Actin-histidine N-methyltransferase (SETD3), Gallus gallus [Q5ZML9]

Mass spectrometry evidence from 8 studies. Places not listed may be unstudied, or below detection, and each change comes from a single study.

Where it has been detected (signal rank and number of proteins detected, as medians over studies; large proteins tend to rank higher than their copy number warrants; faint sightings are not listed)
bursa of Fabricius (Gallus gallus with Reticuloendotheliosis virus) | no. 1800 of 5600 (1 study)
DF-1 cells | no. 1600 of 2800 (1 study)
DT40 cells | no. 2200 of 5100 (2 studies, 2200 to 2300)
DF-1 cells (Gallus gallus with Infectious bursal disease virus) | no. 1700 of 2900 (1 study)
chondrogenic micromass culture | no. 2700 of 5900 (1 study)
midbrain | no. 2700 of 5800 (1 study)
brain | no. 3300 of 6300 (1 study)
liver | no. 3600 of 5300 (1 study)